Rattus norvegicus Ap3d1, AP-3 complex subunit delta-1

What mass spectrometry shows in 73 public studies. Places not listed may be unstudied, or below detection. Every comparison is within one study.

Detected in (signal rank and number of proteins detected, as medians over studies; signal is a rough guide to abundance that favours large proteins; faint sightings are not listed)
neurointermediate lobe of pituitary: no. 230 of 7400 (2 studies, 160 to 300)
medial amygdala: no. 430 of 4500 (1 study)
biotube graft: no. 310 of 1600 (1 study)
hippocampus: no. 520 of 4200 (10 studies, middle half 470 to 990)
frontal cortex: no. 620 of 5800 (2 studies, 430 to 820)
neocortex: no. 470 of 3300 (1 study)
INS-1E cells: no. 730 of 6300 (2 studies, 450 to 1000)
heart primordium: no. 980 of 7200 (1 study)
INS-1 cells: no. 820 of 5000 (1 study)
cerebral cortex: no. 800 of 3900 (1 study)
prostate: no. 800 of 3900 (1 study)
nucleus accumbens: no. 1100 of 5900 (2 studies, 810 to 1300)
spinal dorsal horn: no. 580 of 1700 (1 study)
primitive heart tube: no. 1200 of 7100 (1 study)
Sertoli cells: no. 960 of 4400 (1 study)
cardiomyocyte-neuron co-culture: no. 730 of 2500 (1 study)
cortical neurons: no. 880 of 3300 (2 studies, 690 to 1100)
medial prefrontal cortex: no. 1100 of 4500 (1 study)
RCS cells: no. 920 of 3400 (1 study)
NR8383 cells: no. 1200 of 6000 (1 study)
cerebellum molecular layer: no. 1200 of 5100 (1 study)
brain: no. 980 of 3300 (5 studies, 550 to 1500)
kidney: no. 1500 of 7300 (3 studies, 1400 to 2000)
cardiac fibroblasts: no. 970 of 2800 (1 study)
cerebellar white matter: no. 1300 of 4900 (1 study)
trigeminal ganglion: no. 1300 of 4800 (1 study)
left atrium: no. 1500 of 5600 (1 study)
right atrium: no. 1500 of 5700 (1 study)
spermatocytes: no. 1300 of 4300 (1 study)
submandibular gland: no. 1400 of 4700 (1 study)
heart left ventricle: no. 1200 of 3300 (2 studies)
R28 cells: no. 1300 of 4200 (1 study)
cultured neuronal cells: no. 1800 of 6300 (1 study)
left ventricle: no. 1700 of 5400 (1 study)
right ventricle: no. 1700 of 5300 (1 study)
thymus: no. 1500 of 3800 (1 study)
spinal cord: no. 2000 of 6700 (2 studies, 1800 to 2300)
lung: no. 2200 of 7600 (2 studies, 2100 to 2200)
cardiomyocytes: no. 1600 of 4200 (2 studies, 1300 to 2000)
spermatids: no. 1700 of 4200 (1 study)
PC12 cells: no. 1600 of 3700 (2 studies, 1100 to 2100)
bone marrow mesenchymal stromal cells: no. 2300 of 7300 (1 study)
kidney tubules: no. 2200 of 5900 (1 study)
liver: no. 1800 of 3700 (7 studies, 620 to 2500)
glomerulus: no. 2600 of 6200 (1 study)
astrocytes: no. 2100 of 3700 (1 study)
testis: no. 2400 of 4400 (2 studies, 2100 to 2600)
oligodendrocyte precursor cells: no. 2100 of 3400 (1 study)
heart: no. 2600 of 4600 (5 studies, 1200 to 3000)

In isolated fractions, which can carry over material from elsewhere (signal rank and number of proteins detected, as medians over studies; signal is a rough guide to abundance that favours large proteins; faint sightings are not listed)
hippocampus, synaptoneurosomes: no. 360 of 3800 (1 study)
frontal cortex, synaptosomes: no. 490 of 6700 (1 study)
brain, synaptic vesicles: no. 340 of 3200 (1 study)
INS-1E cells, cytoplasm: no. 560 of 6800 (1 study)
striatum, membranes: no. 510 of 2400 (1 study)
L6 myoblasts, membranes: no. 860 of 6200 (1 study)
hippocampus, synaptosomes: no. 550 of 2100 (1 study)
INS-1E cells, membranes: no. 1200 of 9300 (1 study)
INS-1E cells, nucleus: no. 2200 of 9300 (1 study)

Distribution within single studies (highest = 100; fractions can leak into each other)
fractions of INS-1E cells: cytoplasm 100, whole 41, membranes 33, nucleus 15

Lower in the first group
membrane-enriched fraction of rat L6 myoblast cell line differentiated into myotubes | 7-day myotubes vs undifferentiated myoblasts | 1.4-fold (n=3)

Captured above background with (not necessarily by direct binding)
streptavidin pull-downs of biotinylated proteins from cultured rat cortical neurons expressing BioID2 fusions | TTBK2 pull-down vs GFP control | 2-fold (n=3)

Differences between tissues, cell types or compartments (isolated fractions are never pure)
Rattus norvegicus | brain vs liver | quantified only in brain (n=3)
Rattus norvegicus INS-1E cells | cytoplasm vs total lysate | 1.9-fold higher (n=3)
Rattus norvegicus INS-1E cells | membrane fraction vs total lysate | 1.5-fold lower (n=3)
Rattus norvegicus INS-1E cells | nucleus vs total lysate | 2.9-fold lower (n=3)